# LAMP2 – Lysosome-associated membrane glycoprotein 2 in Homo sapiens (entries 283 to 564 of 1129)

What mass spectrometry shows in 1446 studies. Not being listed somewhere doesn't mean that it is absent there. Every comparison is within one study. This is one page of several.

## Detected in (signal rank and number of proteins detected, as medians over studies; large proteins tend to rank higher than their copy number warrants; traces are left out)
cytotrophoblast progenitor cells — rank 720 of 2900 (1 study)
gingival crevicular fluid (Homo sapiens with microbial community) — rank 660 of 2500 (1 study)
U-87 MG cells — rank 1100 of 7400 (3 studies, 170 to 1400)
neural progenitor cells — rank 1100 of 6500 (4 studies, 720 to 3200)
HEK293T cells — rank 970 of 5300 (42 studies, middle half 620 to 1700)
RCC4 cells — rank 1100 of 6300 (1 study)
HCC1937 cells — rank 870 of 4100 (1 study)
blood serum — rank 290 of 440 (7 studies, 180 to 340)
glomerulus — rank 710 of 2700 (2 studies, 570 to 850)
adrenal gland — rank 1100 of 6300 (3 studies, 190 to 1500)
A431 cells — rank 1200 of 7900 (3 studies, 360 to 1800)
pancreatic tumor — rank 1200 of 7600 (3 studies, 1100 to 1400)
endometrium — rank 860 of 4000 (1 study)
cerebral organoids — rank 1100 of 5700 (8 studies, middle half 530 to 1500)
pancreatic β-like cell spheroids — rank 680 of 2400 (1 study)
mitral valve — rank 770 of 3000 (1 study)
glomeruli — rank 890 of 4000 (2 studies, 560 to 1200)
interventricular septum — rank 1000 of 5400 (1 study)
KG-1a cells — rank 1100 of 6000 (1 study)
hepatocyte spheroids — rank 800 of 3200 (3 studies, 360 to 1500)
skin organoid epidermis — rank 1200 of 7100 (1 study)
thoracic aorta — rank 1200 of 6800 (1 study)
kidney tubular epithelial cells — rank 1400 of 9200 (1 study)
peripheral blood leukocytes — rank 910 of 4100 (1 study)
EBC-1 cells — rank 1000 of 5000 (2 studies, 930 to 1100)
HEK293 cells — rank 1100 of 6000 (46 studies, middle half 650 to 1900)
cerebellum — rank 880 of 3700 (3 studies, 700 to 2400)
liver sinusoidal endothelial cells — rank 1200 of 6800 (1 study)
iPSC-derived cardiomyocytes — rank 1100 of 6000 (7 studies, 310 to 1800)
thrombus — rank 610 of 1800 (2 studies, 430 to 780)
mature monocyte-derived dendritic cells — rank 890 of 3800 (1 study)
dermal microvascular endothelial cells — rank 1200 of 6700 (2 studies, 180 to 2200)
A2780 cells — rank 1100 of 6100 (4 studies, 820 to 2200)
amniotic fluid cells — rank 610 of 1800 (3 studies, 200 to 1100)
OCI-AML3 cells — rank 960 of 4300 (3 studies, 860 to 1000)
bronchial epithelial cells (Homo sapiens with Severe acute respiratory syndrome-related coronavirus) — rank 1100 of 5400 (1 study)
CD34+ bone marrow cells — rank 940 of 4100 (1 study)
colorectal cancer organoids — rank 1200 of 6300 (2 studies, 1100 to 1200)
iPSC-derived skeletal muscle cells — rank 510 of 1200 (1 study)
white matter — rank 670 of 2000 (4 studies, 510 to 1800)
HMC3 cells — rank 1400 of 8100 (2 studies, 800 to 1900)
coronary artery endothelial cells — rank 950 of 3900 (4 studies, 160 to 1700)
HGEK-16 gingival keratinocytes — rank 840 of 3100 (1 study)
293T cells — rank 1100 of 5400 (2 studies, 630 to 1600)
T-REx-293 cells — rank 1300 of 7100 (2 studies, 220 to 2300)
Tig120 fibroblasts — rank 900 of 3500 (1 study)
SiHa cells — rank 580 of 1400 (1 study)
OCI-AML5 cells — rank 1200 of 5900 (1 study)
A549-ACE2 cells (Homo sapiens with Severe acute respiratory syndrome coronavirus 2) — rank 1200 of 5700 (3 studies, 1100 to 3700)
A549-ACE2 cells — rank 1200 of 5700 (3 studies, 1100 to 3500)
inner limiting membrane — rank 400 of 670 (1 study)
brain — rank 1100 of 5100 (3 studies, 72 to 1700)
sperm — rank 1000 of 4500 (6 studies, 530 to 2300)
MCF10A cells — rank 1200 of 5600 (9 studies, middle half 400 to 1500)
Jurkat cells — rank 1300 of 6500 (14 studies, middle half 830 to 2000)
iPSC-derived dopaminergic neurons — rank 1500 of 8800 (1 study)
high-grade glioma — rank 930 of 3500 (2 studies, 560 to 1300)
epiretinal membrane — rank 540 of 1200 (1 study)
cardiac organoids — rank 1200 of 5200 (2 studies, 1100 to 1200)
lung alveoli — rank 660 of 1700 (1 study)
COR-L24 cells — rank 1500 of 8500 (1 study)
subcutaneous adipose tissue — rank 1000 of 3900 (3 studies, 970 to 2300)
cortical neurons — rank 750 of 2200 (1 study)
bronchial epithelial cells (Homo sapiens with Severe acute respiratory syndrome coronavirus 2) — rank 1200 of 5400 (1 study)
pancreatic ductal adenocarcinoma cells — rank 620 of 1400 (1 study)
PSN1 cells — rank 1500 of 8900 (1 study)
Burkitt lymphoma tumor — rank 1100 of 4900 (1 study)
gastric tumor stroma — rank 640 of 1500 (1 study)
A549 cells (Homo sapiens with Severe acute respiratory syndrome coronavirus 2) — rank 980 of 3600 (3 studies, 830 to 4100)
SET-2 cells — rank 1300 of 5900 (1 study)
medulloblastoma — rank 1500 of 7700 (2 studies, 870 to 2000)
pancreatic duct-like organoids — rank 1200 of 5200 (2 studies, 220 to 2200)
BEAS-2B cells — rank 1200 of 5100 (2 studies, 990 to 1400)
A549-ACE2 cells (Homo sapiens with Severe acute respiratory syndrome-related coronavirus) — rank 1300 of 5700 (1 study)
differentiated neural progenitor cells — rank 1300 of 5900 (1 study)
HaCaT cells — rank 1100 of 3900 (7 studies, 140 to 3400)
ocular surface — rank 670 of 1600 (1 study)
HepaRG cells — rank 800 of 2200 (1 study)
meninges — rank 890 of 2800 (2 studies, 420 to 1400)
jejunal enteroids — rank 1400 of 6700 (1 study)
pancreatic tumor epithelium — rank 970 of 3200 (1 study)
meningioma — rank 800 of 2100 (1 study)
carotid atherosclerotic plaque — rank 940 of 3000 (2 studies, 760 to 1100)
jejunal enterocytes — rank 1300 of 6200 (1 study)
HFE145 cells — rank 840 of 2400 (1 study)
iPSC-derived cardiac cells — rank 1400 of 6800 (1 study)
breast — rank 1400 of 6600 (2 studies, 480 to 2300)
endometrial stromal cells — rank 620 of 1300 (1 study)
iPSC-derived neural stem cells (Homo sapiens with Zika virus) — rank 670 of 1500 (1 study)
placenta — rank 690 of 1600 (3 studies, 660 to 1300)
wound fluid — rank 480 of 750 (1 study)
aortic valve — rank 1100 of 3800 (1 study)
myocardium — rank 930 of 2800 (1 study)
MelJuSo cells — rank 1200 of 5000 (2 studies, 920 to 1600)
786-O cells — rank 760 of 1900 (2 studies, 440 to 1100)
occipital cortex — rank 1100 of 3800 (1 study)
SUM159PT cells — rank 1300 of 5400 (4 studies, 460 to 1900)
glioblastoma cells — rank 1100 of 3600 (7 studies, 520 to 3300)
OECM-1 cells — rank 1400 of 6700 (1 study)
BJ-5ta cells — rank 1400 of 6400 (1 study)
mural thrombus — rank 740 of 1700 (1 study)
cerebral cortex — rank 1300 of 5500 (5 studies, 200 to 2500)
293T cells (Homo sapiens with Severe acute respiratory syndrome coronavirus 2) — rank 1500 of 7600 (1 study)
amnion — rank 810 of 2100 (1 study)
Merkel cell carcinoma xenograft tumor (Homo sapiens with Mus musculus) — rank 1800 of 11000 (1 study)
alveolar type 2 epithelial cells — rank 900 of 2600 (1 study)
skin dermal-epidermal junction — rank 540 of 920 (1 study)
T47D cells — rank 1100 of 3600 (5 studies, 150 to 2900)
dermal lymphatic endothelial cells — rank 1200 of 4600 (1 study)
blood platelets — rank 780 of 1900 (2 studies, 550 to 1000)
iPSC-derived neural stem cells (Homo sapiens with Dengue virus) — rank 690 of 1500 (1 study)
HBLAK cells — rank 880 of 2400 (1 study)
trophoblast stem cells — rank 1300 of 5200 (2 studies, 1000 to 1500)
hematopoietic stem cells — rank 1100 of 3500 (1 study)
liver — rank 1200 of 4700 (18 studies, middle half 980 to 1400)
HAP1 cells — rank 1500 of 7000 (12 studies, middle half 530 to 1900)
thyroid — rank 800 of 1900 (1 study)
iPSC-derived cortical neurons — rank 1300 of 5500 (2 studies, 760 to 1900)
SQ20B cells — rank 1000 of 3200 (1 study)
iPSC-derived retinal pigment epithelium — rank 1600 of 7600 (1 study)
NCI-H2030 cells — rank 1500 of 6500 (2 studies, 560 to 2400)
heart — rank 1200 of 4300 (2 studies, 1000 to 1400)
KG-1 cells — rank 1400 of 6000 (1 study)
intestinal epithelial cell monolayers — rank 1400 of 5500 (1 study)
bronchial epithelial cells — rank 1200 of 4600 (2 studies)
iPSC-derived neurons — rank 1500 of 6800 (4 studies, 370 to 1800)
OVCAR-8 cells — rank 1400 of 6000 (3 studies, 590 to 3300)
HD-MB03 cells — rank 1200 of 4300 (2 studies, 540 to 1900)
MM.1S cells — rank 1400 of 5600 (8 studies, middle half 740 to 1900)
tumor pericytes — rank 1400 of 5600 (1 study)
ovarian tumor — rank 1600 of 7300 (3 studies, 440 to 1900)
LOUCY cells — rank 1100 of 3600 (1 study)
A549 cells (Homo sapiens with Influenza A virus) — rank 1600 of 7100 (4 studies, 380 to 2400)
HPNE cells — rank 1300 of 4900 (1 study)
hTERT RPE-1 cells — rank 1600 of 7100 (3 studies, 1200 to 2200)
gut microbiome (microbial community with Homo sapiens) — rank 530 of 790 (1 study)
iPSC-derived midbrain progenitor cells — rank 1500 of 6700 (1 study)
ECRF24 cells — rank 1100 of 3300 (1 study)
duodenum — rank 690 of 1300 (2 studies, 670 to 710)
RPE1 cells — rank 1300 of 4600 (3 studies, 210 to 1300)
trophectoderm-like cells — rank 1800 of 8600 (1 study)
Hs 766T cells — rank 940 of 2400 (2 studies, 890 to 980)
iPSC-derived cardioids — rank 1300 of 4600 (1 study)
THP-1 cells (Homo sapiens with Semliki Forest virus) — rank 1400 of 4900 (1 study)
kidney — rank 1000 of 2700 (8 studies, middle half 720 to 1100)
amygdala — rank 800 of 1700 (1 study)
low-grade serous ovarian carcinoma cell lines — rank 1400 of 5500 (1 study)
HepAD38 cells — rank 1300 of 4400 (1 study)
acute myeloid leukemia cells — rank 1300 of 4300 (1 study)
T cells — rank 1200 of 3900 (6 studies, 410 to 2400)
blood — rank 1100 of 3400 (1 study)
UPMM2 cells — rank 1100 of 3000 (1 study)
U2OS cells — rank 1400 of 4800 (18 studies, middle half 1300 to 1600)
sonicate fluid — rank 1000 of 2700 (1 study)
intestine — rank 910 of 2200 (1 study)
LS180 cells — rank 2100 of 11000 (1 study)
jejunal mucosa — rank 1600 of 6400 (1 study)
induced pluripotent stem cells — rank 1700 of 7500 (14 studies, middle half 1000 to 2500)
H460 cells — rank 1400 of 4800 (2 studies, 700 to 2000)
anterior lens capsule — rank 1500 of 5500 (1 study)
iris — rank 1000 of 2800 (1 study)
granulosa cells — rank 1300 of 4000 (4 studies, 300 to 1800)
gastric tumor tissue immune cells — rank 810 of 1600 (1 study)
LUHMES cells — rank 1400 of 4700 (2 studies, 1200 to 1500)
pancreatic cancer cell lines — rank 1200 of 3500 (1 study)
DU145 cells — rank 1600 of 6200 (2 studies, 1100 to 2100)
HCA2 fibroblasts — rank 890 of 2000 (1 study)
bone marrow stromal stem cells — rank 1200 of 3700 (1 study)
CD4+ CAR-T cells — rank 1400 of 5100 (1 study)
adipose tissue mast cells — rank 1100 of 3000 (1 study)
HSMM-C3 cells — rank 1300 of 4100 (1 study)
Expi293F cells — rank 1200 of 3400 (1 study)
iPSC-derived neural stem cells — rank 790 of 1500 (1 study)
UPMM3 cells — rank 1200 of 3200 (1 study)
skeletal muscle myotubes — rank 1200 of 3400 (2 studies, 770 to 1600)
platelets — rank 1200 of 3300 (4 studies, 760 to 1800)
Flp-In 293 cells — rank 1800 of 7700 (1 study)
tear fluid — rank 1100 of 2700 (4 studies, 620 to 1600)
Huh7 cells (Homo sapiens with Severe acute respiratory syndrome coronavirus 2) — rank 1600 of 5900 (2 studies, 860 to 2300)
NCI-H292 cells — rank 930 of 2000 (1 study)
MDA-MB-231 cells — rank 1400 of 4500 (31 studies, middle half 700 to 2000)
hepatocytes — rank 1200 of 3500 (7 studies, 830 to 1600)
BxPC-3 cells — rank 1200 of 3300 (3 studies, 670 to 1400)
bile — rank 940 of 2000 (2 studies, 660 to 1200)
JSQ-3 cells — rank 1200 of 3300 (1 study)
SF188 cells — rank 1100 of 2800 (1 study)
RS4;11 cells — rank 1600 of 5800 (1 study)
Panc-1 cells — rank 1600 of 5600 (8 studies, middle half 950 to 2600)
SH-SY5Y cells — rank 1800 of 7500 (10 studies, middle half 1400 to 4100)
2-cell embryo — rank 1600 of 6100 (1 study)
bladder cancer cell lines — rank 1500 of 4900 (1 study)
hepatic progenitor cells — rank 1200 of 3400 (1 study)
Ishikawa cells — rank 1300 of 3900 (1 study)
A375 cells — rank 1600 of 5800 (15 studies, middle half 820 to 2100)
RH36 cells — rank 1400 of 4300 (1 study)
infrarenal aorta — rank 1000 of 2300 (1 study)
colon — rank 1400 of 4400 (7 studies, 710 to 2000)
KM12 cells — rank 1600 of 5500 (2 studies, 1300 to 1800)
bone marrow reticulocytes — rank 890 of 1700 (1 study)
liver spheroids — rank 1300 of 3700 (2 studies, 780 to 1800)
BT40 cells — rank 1500 of 4600 (1 study)
menstrual blood-derived mesenchymal stem cells — rank 770 of 1300 (1 study)
podocytes — rank 1100 of 2700 (2 studies, 690 to 1500)
THP-1 cells (Homo sapiens with Mycobacterium marinum) — rank 1200 of 3100 (1 study)
MDA-MB-231-LM2 cells — rank 1600 of 5600 (1 study)
A549 cells — rank 1700 of 6300 (27 studies, middle half 650 to 2700)
UPMD2 cells — rank 1200 of 3200 (1 study)
nasal secretions — rank 810 of 1400 (1 study)
MDA-MB-468 cells — rank 1700 of 6200 (4 studies, 800 to 2400)
Hs 578T cells — rank 1700 of 5800 (1 study)
HFFF2 cells — rank 1800 of 6700 (1 study)
DKFZ-BT40 cells — rank 1600 of 5600 (1 study)
stem cell-derived cardiomyocyte aggregates — rank 1400 of 4000 (1 study)
HPDE cells — rank 1100 of 2500 (1 study)
pluripotent stem cell-derived neurons — rank 1400 of 4100 (1 study)
1321N1 cells — rank 2300 of 11000 (1 study)
visceral adipose tissue — rank 1100 of 2400 (2 studies, 1000 to 1100)
UT-7 cells — rank 1700 of 5900 (1 study)
BT12 cells — rank 1100 of 2400 (1 study)
pancreas — rank 1500 of 4500 (5 studies, 170 to 1600)
intestinal organoid monolayers (Homo sapiens with microbial community) — rank 1800 of 6300 (1 study)
gastric cancer cell lines — rank 2000 of 7500 (1 study)
ovarian carcinoma — rank 1500 of 4400 (1 study)
ACH-3P cells — rank 1100 of 2600 (1 study)
GSC456 glioblastoma stem cells — rank 1900 of 7000 (1 study)
colorectal tumor — rank 1400 of 4000 (5 studies, 1000 to 1900)
lung — rank 1600 of 4700 (7 studies, 940 to 2100)
olfactory bulb — rank 1300 of 3000 (2 studies, 770 to 1800)
entorhinal cortex — rank 1600 of 4800 (1 study)
SW620 cells — rank 1600 of 5000 (4 studies, 600 to 3200)
OE19 cells — rank 1300 of 3200 (1 study)
gingival epithelial cells — rank 770 of 1100 (1 study)
H1792 cells — rank 1200 of 2900 (1 study)
DAOY cells — rank 1800 of 5900 (2 studies, 960 to 2600)
MIA PaCa-2 cells — rank 1700 of 5200 (12 studies, middle half 1000 to 2700)
KARPAS-45 cells — rank 1300 of 3400 (1 study)
skeletal muscle — rank 1200 of 2600 (12 studies, middle half 1100 to 1300)
SD-1 cells — rank 1700 of 5700 (1 study)
intermediate monocytes — rank 1500 of 4100 (1 study)
ABC-1 cells — rank 1300 of 3300 (1 study)
SCC61 cells — rank 1300 of 3300 (1 study)
SW1710 cells — rank 1200 of 2500 (1 study)
KBM-7 cells — rank 2000 of 7500 (1 study)
pluripotent stem cells — rank 1700 of 5600 (1 study)
RMG-1 cells — rank 1200 of 2500 (1 study)
NCH82 cells — rank 1200 of 2600 (1 study)
Capan-2 cells — rank 1100 of 2400 (3 studies, 940 to 1300)
H1688 cells — rank 1100 of 2200 (1 study)
embryonic stem cells — rank 2000 of 7100 (4 studies, 1700 to 4500)
Caco-2 cells (Homo sapiens with Severe acute respiratory syndrome coronavirus 2) — rank 1800 of 5900 (2 studies, 1500 to 2100)
Caco-2 cells — rank 1600 of 4400 (6 studies, 400 to 3200)
frontal cortex — rank 1500 of 3900 (4 studies, 560 to 2500)
colon cancer cells — rank 1900 of 6100 (1 study)
lung tumor — rank 1600 of 4700 (5 studies, 670 to 2200)
cervical squamous cell carcinoma cells — rank 1900 of 6300 (1 study)
umbilical cord blood — rank 1100 of 2200 (1 study)
Caki-1 cells — rank 1300 of 2800 (2 studies, 850 to 1700)
exocrine pancreas parenchyma — rank 1200 of 2500 (1 study)
Purkinje cells — rank 1400 of 3400 (1 study)
CD4+ T cells — rank 2100 of 7700 (2 studies, 1900 to 2300)
H1944 cells — rank 1200 of 2700 (1 study)
HPAF-II cells — rank 1500 of 3800 (2 studies, 1400 to 1600)
BJ fibroblasts — rank 1200 of 2500 (1 study)
NCI-H838 cells — rank 1400 of 3100 (1 study)
HUVEC-CS cells — rank 1900 of 5900 (1 study)
PeTa cells — rank 1500 of 3700 (1 study)
EA.hy926 cells — rank 2200 of 7900 (2 studies, 600 to 3700)
skin tumor — rank 2000 of 6500 (1 study)
lentoid bodies — rank 2300 of 8700 (1 study)
thyroid gland — rank 1600 of 4100 (2 studies, 590 to 2600)
left ventricle — rank 1800 of 5000 (5 studies, 720 to 3000)
midbrain organoids — rank 1600 of 4400 (2 studies, 1100 to 2200)
nasal mucosa — rank 1600 of 4000 (1 study)
A549 cells (Homo sapiens with Influenza B virus) — rank 1800 of 5300 (1 study)
A549-hACE2 cells — rank 2000 of 6700 (1 study)
Huh7 cells (Homo sapiens with MERS coronavirus) — rank 2100 of 6900 (1 study)
colon organoids — rank 1900 of 5400 (2 studies, 980 to 2700)
N/TERT keratinocytes — rank 1700 of 4700 (1 study)
myoblasts (Homo sapiens with Zika virus) — rank 1500 of 3300 (1 study)
myospheres — rank 1300 of 2500 (1 study)
skin mast cells — rank 1400 of 2900 (1 study)
carotid artery — rank 1200 of 2200 (1 study)